**Glu-Arg**

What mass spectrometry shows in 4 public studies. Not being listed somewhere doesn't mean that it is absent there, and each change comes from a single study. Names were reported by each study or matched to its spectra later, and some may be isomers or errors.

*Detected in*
- A549 cells (Homo sapiens) | 1 study
- A549 cells (Homo sapiens with Rickettsia parkeri) | 1 study
- blood plasma (Mus musculus) | 1 study
- blood serum (Mus musculus) | 1 study

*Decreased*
- compound 25 vs DMSO — magnet-purified trophozoite-stage Plasmodium falciparum 3D7-infected human red blood cells — 1.9x (n=4)